## GLYMA_14G067000 – ATPase_AAA_core domain-containing protein in Glycine max

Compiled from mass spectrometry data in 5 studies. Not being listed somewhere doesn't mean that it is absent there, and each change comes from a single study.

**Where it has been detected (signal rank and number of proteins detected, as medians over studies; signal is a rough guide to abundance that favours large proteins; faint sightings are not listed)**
• leaf (Glycine max with Tetranychus urticae) [rank 280 of 840 (1 study)]
• leaf [rank 570 of 1800 (4 studies, 320 to 1000)]
• root [rank 1000 of 5500 (1 study)]

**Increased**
• first trifoliate leaves of soybean (Williams 82) seedlings grown hydroponically | low phosphate vs high phosphate | 1.6× (n=3)